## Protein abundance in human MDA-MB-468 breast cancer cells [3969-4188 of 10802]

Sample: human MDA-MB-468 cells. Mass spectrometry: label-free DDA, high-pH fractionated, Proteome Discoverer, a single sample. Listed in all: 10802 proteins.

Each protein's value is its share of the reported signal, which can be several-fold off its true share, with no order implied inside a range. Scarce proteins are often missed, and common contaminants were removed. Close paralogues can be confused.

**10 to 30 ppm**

| gene | protein id | description |
| --- | --- | --- |
| ACOT8 | O14734 | Acyl-coenzyme A thioesterase 8 |
| ACP2 | P11117 | Lysosomal acid phosphatase |
| AKT2 | P31751 | RAC-beta serine/threonine-protein kinase |
| AKT3 | Q9Y243 | RAC-gamma serine/threonine-protein kinase |
| ALG6 | Q9Y672 | Dolichyl pyrophosphate Man9GlcNAc2 alpha-1,3-glucosyltransferase |
| AMOT | Q4VCS5 | Angiomotin |
| ANKRD50 | Q9ULJ7 | Ankyrin repeat domain-containing protein 50 |
| ANKZF1 | Q9H8Y5 | tRNA endonuclease ANKZF1 |
| APAF1 | O14727 | Apoptotic protease-activating factor 1 |
| ARHGAP12 | Q8IWW6 | Rho GTPase-activating protein 12 |
| ARHGAP17 | Q68EM7 | Rho GTPase-activating protein 17 |
| ARHGAP21 | Q5T5U3 | Rho GTPase-activating protein 21 |
| ARHGEF28 | Q8N1W1 | Rho guanine nucleotide exchange factor 28 |
| ARL2 | P36404 | ADP-ribosylation factor-like protein 2 |
| ARRDC1 | Q8N5I2 | Arrestin domain-containing protein 1 |
| ATP6V0A1 | Q93050 | V-type proton ATPase 116 kDa subunit a 1 |
| ATP7A | Q04656 | Copper-transporting ATPase 1 |
| AURKA | O14965 | Aurora kinase A |
| BABAM1 | Q9NWV8 | BRISC and BRCA1-A complex member 1 |
| BAG1 | Q99933 | BAG family molecular chaperone regulator 1 |
| BCAP29 | Q9UHQ4 | B-cell receptor-associated protein 29 |
| BCOR | Q6W2J9 | BCL-6 corepressor |
| BLOC1S5 | Q8TDH9 | Biogenesis of lysosome-related organelles complex 1 subunit 5 |
| BNIP1 | Q12981 | Vesicle transport protein SEC20 |
| BRD3 | Q15059 | Bromodomain-containing protein 3 |
| BUB1B | O60566 | Mitotic checkpoint serine/threonine-protein kinase BUB1 beta |
| C1GALT1 | Q9NS00 | Glycoprotein-N-acetylgalactosamine 3-beta-galactosyltransferase 1 |
| C1orf198 | Q9H425 | Uncharacterized protein C1orf198 |
| CANT1 | Q8WVQ1 | Soluble calcium-activated nucleotidase 1 |
| CBX8 | Q9HC52 | Chromobox protein homolog 8 |
| CCDC50 | Q8IVM0 | Coiled-coil domain-containing protein 50 |
| CCNB1 | P14635 | G2/mitotic-specific cyclin-B1 |
| CD47 | Q08722 | Leukocyte surface antigen CD47 |
| CD63 | P08962 | CD63 antigen |
| CDCA7L | Q96GN5 | Cell division cycle-associated 7-like protein |
| CDCA8 | Q53HL2 | Borealin |
| CDH3 | P22223 | Cadherin-3 |
| CEP43 | O95684 | Centrosomal protein 43 |
| CFAP20 | Q9Y6A4 | Cilia- and flagella-associated protein 20 |
| CHEK2 | O96017 | Serine/threonine-protein kinase Chk2 |
| CHMP3 | Q9Y3E7 | Charged multivesicular body protein 3 |
| CHMP7 | Q8WUX9 | Charged multivesicular body protein 7 |
| CHTF18 | Q8WVB6 | Chromosome transmission fidelity protein 18 homolog |
| CIRBP | Q14011 | Cold-inducible RNA-binding protein |
| CKS1B | P61024 | Cyclin-dependent kinases regulatory subunit 1 |
| CLIP2 | Q9UDT6 | CAP-Gly domain-containing linker protein 2 |
| CLP1 | Q92989 | Polyribonucleotide 5'-hydroxyl-kinase Clp1 |
| CMC1 | Q7Z7K0 | COX assembly mitochondrial protein homolog |
| CMSS1 | Q9BQ75 | Protein CMSS1 |
| COASY | Q13057 | Bifunctional coenzyme A synthase |
| CTIF | O43310 | CBP80/20-dependent translation initiation factor |
| CTSS | P25774 | Cathepsin S |
| DAB2IP | Q5VWQ8 | Disabled homolog 2-interacting protein |
| DCAF11 | Q8TEB1 | DDB1- and CUL4-associated factor 11 |
| DDX59 | Q5T1V6 | Probable ATP-dependent RNA helicase DDX59 |
| DLG3 | Q92796 | Disks large homolog 3 |
| DR1 | Q01658 | Protein Dr1 |
| ECD | O95905 | Protein ecdysoneless homolog |
| ECT2 | Q9H8V3 | Protein ECT2 |
| EEF1A2 | Q05639 | Elongation factor 1-alpha 2 |
| EMG1 | Q92979 | Ribosomal RNA small subunit methyltransferase NEP1 |
| ENDOD1 | O94919 | Endonuclease domain-containing 1 protein |
| ERAL1 | O75616 | GTPase Era, mitochondrial |
| EXOSC3 | Q9NQT5 | Exosome complex component RRP40 |
| FAIM | Q9NVQ4 | Fas apoptotic inhibitory molecule 1 |
| FAM118B | Q9BPY3 | Protein FAM118B |
| FAM177A1 | Q8N128 | Protein FAM177A1 |
| FAM20B | O75063 | Glycosaminoglycan xylosylkinase |
| FAM83D | Q9H4H8 | Protein FAM83D |
| FBLN1 | P23142 | Fibulin-1 |
| FLNC | Q14315 | Filamin-C |
| FN1 | P02751 | Fibronectin |
| FNBP1 | Q96RU3 | Formin-binding protein 1 |
| FNBP4 | Q8N3X1 | Formin-binding protein 4 |
| FPGS | Q05932 | Folylpolyglutamate synthase, mitochondrial |
| FTSJ1 | Q9UET6 | tRNA (cytidine(32)/guanosine(34)-2'-O)-methyltransferase |
| FYTTD1 | Q96QD9 | UAP56-interacting factor |
| GDAP2 | Q9NXN4 | Ganglioside-induced differentiation-associated protein 2 |
| GGT7 | Q9UJ14 | Glutathione hydrolase 7 |
| GINS2 | Q9Y248 | DNA replication complex GINS protein PSF2 |
| GLE1 | Q53GS7 | mRNA export factor GLE1 |
| GLMN | Q92990 | Glomulin |
| GOLM2 | Q6P4E1 | Protein GOLM2 |
| GPALPP1 | Q8IXQ4 | GPALPP motifs-containing protein 1 |
| GSDMD | P57764 | Gasdermin-D |
| GSE1 | Q14687 | Genetic suppressor element 1 |
| H3-3A | P84243 | Histone H3.3 |
| HAUS1 | Q96CS2 | HAUS augmin-like complex subunit 1 |
| HDAC7 | Q8WUI4 | Histone deacetylase 7 |
| HECW2 | Q9P2P5 | E3 ubiquitin-protein ligase HECW2 |
| HJURP | Q8NCD3 | Holliday junction recognition protein |
| HMG20A | Q9NP66 | High mobility group protein 20A |
| HMG20B | Q9P0W2 | SWI/SNF-related matrix-associated actin-dependent regulator of chromatin subfamily E member 1-related |
| HSD17B7 | P56937 | 3-keto-steroid reductase/17-beta-hydroxysteroid dehydrogenase 7 |
| HSDL1 | Q3SXM5 | Inactive hydroxysteroid dehydrogenase-like protein 1 |
| HSPG2 | P98160 | Basement membrane-specific heparan sulfate proteoglycan core protein |
| IER3IP1 | Q9Y5U9 | Immediate early response 3-interacting protein 1 |
| IFIH1 | Q9BYX4 | Interferon-induced helicase C domain-containing protein 1 |
| INTS12 | Q96CB8 | Integrator complex subunit 12 |
| KAT7 | O95251 | Histone acetyltransferase KAT7 |
| KCMF1 | Q9P0J7 | E3 ubiquitin-protein ligase KCMF1 |
| KMT2B | Q9UMN6 | Histone-lysine N-methyltransferase 2B |
| LAMB2 | P55268 | Laminin subunit beta-2 |
| LBH | Q53QV2 | Protein LBH |
| LGALSL | Q3ZCW2 | Galectin-related protein |
| LRCH3 | Q96II8 | DISP complex protein LRCH3 |
| LRRFIP2 | Q9Y608 | Leucine-rich repeat flightless-interacting protein 2 |
| MAPKAPK3 | Q16644 | MAP kinase-activated protein kinase 3 |
| MARK1 | Q9P0L2 | Serine/threonine-protein kinase MARK1 |
| MARS2 | Q96GW9 | Methionine--tRNA ligase, mitochondrial |
| MBD3 | O95983 | Methyl-CpG-binding domain protein 3 |
| MEA1 | Q16626 | Male-enhanced antigen 1 |
| MED24 | O75448 | Mediator of RNA polymerase II transcription subunit 24 |
| MET | P08581 | Hepatocyte growth factor receptor |
| MGAT1 | P26572 | Alpha-1,3-mannosyl-glycoprotein 2-beta-N-acetylglucosaminyltransferase |
| MLST8 | Q9BVC4 | Target of rapamycin complex subunit LST8 |
| MMS22L | Q6ZRQ5 | Protein MMS22-like |
| MOSPD2 | Q8NHP6 | Motile sperm domain-containing protein 2 |
| MPI | P34949 | Mannose-6-phosphate isomerase |
| MRPL16 | Q9NX20 | Large ribosomal subunit protein uL16m |
| MTHFS | P49914 | 5-formyltetrahydrofolate cyclo-ligase |
| NADSYN1 | Q6IA69 | Glutamine-dependent NAD(+) synthetase |
| NCOA2 | Q15596 | Nuclear receptor coactivator 2 |
| NDUFAF4 | Q9P032 | NADH dehydrogenase [ubiquinone] 1 alpha subcomplex assembly factor 4 |
| NELFA | Q9H3P2 | Negative elongation factor A |
| NEXN | Q0ZGT2 | Nexilin |
| NFATC2 | Q13469 | Nuclear factor of activated T-cells, cytoplasmic 2 |
| NFX1 | Q12986 | Transcriptional repressor NF-X1 |
| NUDT1 | P36639 | Oxidized purine nucleoside triphosphate hydrolase |
| NUDT16 | Q96DE0 | U8 snoRNA-decapping enzyme |
| PAPOLG | Q9BWT3 | Poly(A) polymerase gamma |
| PDE3B | Q13370 | cGMP-inhibited 3',5'-cyclic phosphodiesterase 3B |
| PDE6D | O43924 | Retinal rod rhodopsin-sensitive cGMP 3',5'-cyclic phosphodiesterase subunit delta |
| PEX5 | P50542 | Peroxisomal targeting signal 1 receptor |
| PHKA2 | P46019 | Phosphorylase b kinase regulatory subunit alpha, liver isoform |
| PHLDB2 | Q86SQ0 | Pleckstrin homology-like domain family B member 2 |
| PICK1 | Q9NRD5 | PRKCA-binding protein |
| PLEKHG4 | Q58EX7 | Puratrophin-1 |
| POLB | P06746 | DNA polymerase beta |
| POLR1F | Q3B726 | DNA-directed RNA polymerase I subunit RPA43 |
| PPP1R2 | P41236 | Protein phosphatase inhibitor 2 |
| PPP6R2 | O75170 | Serine/threonine-protein phosphatase 6 regulatory subunit 2 |
| PRPF38A | Q8NAV1 | Pre-mRNA-splicing factor 38A |
| PRR12 | Q9ULL5 | Proline-rich protein 12 |
| PUM2 | Q8TB72 | Pumilio homolog 2 |
| PYCR3 | Q53H96 | Pyrroline-5-carboxylate reductase 3 |
| QSOX2 | Q6ZRP7 | Sulfhydryl oxidase 2 |
| QTRT2 | Q9H974 | Queuine tRNA-ribosyltransferase accessory subunit 2 |
| RAB11B | Q15907 | Ras-related protein Rab-11B |
| RAB4A | P20338 | Ras-related protein Rab-4A |
| RAB5B | P61020 | Ras-related protein Rab-5B |
| RABAC1 | Q9UI14 | Prenylated Rab acceptor protein 1 |
| RABL3 | Q5HYI8 | Rab-like protein 3 |
| RAP2C | Q9Y3L5 | Ras-related protein Rap-2c |
| RBCK1 | Q9BYM8 | RanBP-type and C3HC4-type zinc finger-containing protein 1 |
| REEP3 | Q6NUK4 | Receptor expression-enhancing protein 3 |
| RIOK3 | O14730 | Serine/threonine-protein kinase RIO3 |
| RNASEH2B | Q5TBB1 | Ribonuclease H2 subunit B |
| RNF2 | Q99496 | E3 ubiquitin-protein ligase RING2 |
| RPIA | P49247 | Ribose-5-phosphate isomerase |
| RPL36AL | Q969Q0 | Ribosomal protein eL42-like |
| RPP38 | P78345 | Ribonuclease P protein subunit p38 |
| RPS6KB2 | Q9UBS0 | Ribosomal protein S6 kinase beta-2 |
| RWDD1 | Q9H446 | RWD domain-containing protein 1 |
| SAMD9 | Q5K651 | Sterile alpha motif domain-containing protein 9 |
| SBNO1 | A3KN83 | Protein strawberry notch homolog 1 |
| SDCBP2 | Q9H190 | Syntenin-2 |
| SDSL | Q96GA7 | Serine dehydratase-like |
| SELENOS | Q9BQE4 | Selenoprotein S |
| SIPA1L1 | O43166 | Signal-induced proliferation-associated 1-like protein 1 |
| SLAIN2 | Q9P270 | SLAIN motif-containing protein 2 |
| SLC27A2 | O14975 | Long-chain fatty acid transport protein 2 |
| SLC35A4 | L0R6Q1 | SLC35A4 upstream open reading frame protein |
| SLC9A1 | P19634 | Sodium/hydrogen exchanger 1 |
| SLX9 | Q9NSI2 | Ribosome biogenesis protein SLX9 homolog |
| SMAP2 | Q8WU79 | Stromal membrane-associated protein 2 |
| SRCAP | Q6ZRS2 | Helicase SRCAP |
| SRSF4 | Q08170 | Serine/arginine-rich splicing factor 4 |
| STAT6 | P42226 | Signal transducer and activator of transcription 6 |
| STK11IP | Q8N1F8 | Serine/threonine-protein kinase 11-interacting protein |
| STK3 | Q13188 | Serine/threonine-protein kinase 3 |
| STX3 | Q13277 | Syntaxin-3 |
| SZRD1 | Q7Z422 | SUZ RNA-binding domain-containing |
| TAF6 | P49848 | Transcription initiation factor TFIID subunit 6 |
| TARBP2 | Q15633 | RISC-loading complex subunit TARBP2 |
| TAX1BP3 | O14907 | Tax1-binding protein 3 |
| TBC1D22A | Q8WUA7 | TBC1 domain family member 22A |
| TECPR2 | O15040 | Tectonin beta-propeller repeat-containing protein 2 |
| TENT4B | Q8NDF8 | Terminal nucleotidyltransferase 4B |
| TIMELESS | Q9UNS1 | Protein timeless homolog |
| TIMM23B | Q5SRD1 | Mitochondrial import inner membrane translocase subunit Tim23B |
| TMA7 | Q9Y2S6 | Translation machinery-associated protein 7 |
| TMED1 | Q13445 | Transmembrane emp24 domain-containing protein 1 |
| TNS1 | Q9HBL0 | Tensin-1 |
| TPM2 | P07951 | Tropomyosin beta chain |
| TRAFD1 | O14545 | TRAF-type zinc finger domain-containing protein 1 |
| TRAPPC2L | Q9UL33 | Trafficking protein particle complex subunit 2-like protein |
| TRIM72 | Q6ZMU5 | Tripartite motif-containing protein 72 |
| TRMT5 | Q32P41 | tRNA (guanine(37)-N(1))-methyltransferase |
| TRUB2 | O95900 | Pseudouridylate synthase TRUB2, mitochondrial |
| TTC38 | Q5R3I4 | Tetratricopeptide repeat protein 38 |
| UBA7 | P41226 | Ubiquitin-like modifier-activating enzyme 7 |
| UBE2L6 | O14933 | Ubiquitin/ISG15-conjugating enzyme E2 L6 |
| UBR7 | Q8N806 | Putative E3 ubiquitin-protein ligase UBR7 |
| UQCRH | P07919 | Cytochrome b-c1 complex subunit 6, mitochondrial |
| USP3 | Q9Y6I4 | Ubiquitin carboxyl-terminal hydrolase 3 |
| VPS37B | Q9H9H4 | Vacuolar protein sorting-associated protein 37B |
| VPS53 | Q5VIR6 | Vacuolar protein sorting-associated protein 53 homolog |
| WDFY1 | Q8IWB7 | WD repeat and FYVE domain-containing protein 1 |
| WDR45B | Q5MNZ6 | WD repeat domain phosphoinositide-interacting protein 3 |
| WDR55 | Q9H6Y2 | WD repeat-containing protein 55 |
| WWOX | Q9NZC7 | WW domain-containing oxidoreductase |
| XIAP | P98170 | E3 ubiquitin-protein ligase XIAP |
| XRCC4 | Q13426 | DNA repair protein XRCC4 |
| YARS2 | Q9Y2Z4 | Tyrosine--tRNA ligase, mitochondrial |
| ZBTB21 | Q9ULJ3 | Zinc finger and BTB domain-containing protein 21 |
| ZDHHC13 | Q8IUH4 | Palmitoyltransferase ZDHHC13 |
| ZMAT2 | Q96NC0 | Zinc finger matrin-type protein 2 |
| ZNF24 | P17028 | Zinc finger protein 24 |
| ZSCAN18 | Q8TBC5 | Zinc finger and SCAN domain-containing protein 18 |